Title: rpl22 – Large ribosomal subunit protein uL22, Methanococcus maripaludis [P62649]

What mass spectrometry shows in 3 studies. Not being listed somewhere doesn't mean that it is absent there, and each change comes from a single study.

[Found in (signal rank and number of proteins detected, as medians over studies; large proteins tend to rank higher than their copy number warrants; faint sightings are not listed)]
  cultured cells (Methanococcus maripaludis with Desulfovibrio vulgaris)  no. 150 of 3000 (1 study)
  cultured cells  no. 210 of 730 (3 studies, 24 to 270)

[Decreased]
  HR2 coculture sample 1000 vs ancestral coculture, in syntrophic coculture of Methanococcus maripaludis and Desulfovibrio vulgaris: 1.8× (n=5)